Title: MT1B – Metallothionein-1B, Homo sapiens

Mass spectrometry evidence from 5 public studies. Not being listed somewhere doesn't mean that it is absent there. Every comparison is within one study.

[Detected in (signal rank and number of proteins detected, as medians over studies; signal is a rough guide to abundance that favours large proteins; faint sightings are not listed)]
* intestinal organoid monolayers (Homo sapiens with microbial community); rank 1100 of 6300 (1 study)
* intestinal organoid monolayers; rank 3300 of 6300 (1 study)
* NALM-6 cells; rank 4700 of 8100 (1 study)

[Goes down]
* cultured human cells; FBL knockdown vs scrambled control, 96 h: 2.2× (n=3)
* human induced pluripotent stem cells 201B7 vs human dermal fibroblasts HDF1388 in culture; iPSC 201B7 vs parental dermal fibroblasts: 6.8× (n=3)
* human MDA-MB-231 triple-negative breast cancer cells; cisplatin-resistant vs cisplatin-sensitive: 1.5× (n=3)